== MICOS complex subunit MIC13 (MICOS13), Bos taurus ==

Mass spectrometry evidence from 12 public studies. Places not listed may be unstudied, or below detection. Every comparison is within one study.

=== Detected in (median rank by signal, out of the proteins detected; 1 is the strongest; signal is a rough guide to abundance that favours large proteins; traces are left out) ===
* embryo  no. 180 of 1700 (1 study)
* 4-6 cell embryo  no. 250 of 1600 (1 study)
* 8-12 cell embryo  no. 270 of 1600 (1 study)
* granulosa cells  no. 690 of 4100 (1 study)
* blastocyst  no. 810 of 2200 (2 studies, 530 to 1100)
* sperm  no. 790 of 1700 (3 studies, 310 to 950)
* kidney  no. 1800 of 5200 (1 study)
* rumen epithelium  no. 2000 of 3000 (1 study)
* arcuate nucleus  no. 2600 of 4300 (1 study)

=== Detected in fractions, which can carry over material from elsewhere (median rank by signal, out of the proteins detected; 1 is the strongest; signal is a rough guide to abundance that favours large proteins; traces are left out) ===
* heart, mitochondria  no. 140 of 3500 (1 study)

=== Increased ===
* conventional differentiation medium vs undifferentiated myoblasts in myoblast medium — primary bovine myoblast lines derived from skeletal muscle and expanded in culture — 1.9-fold (n=2)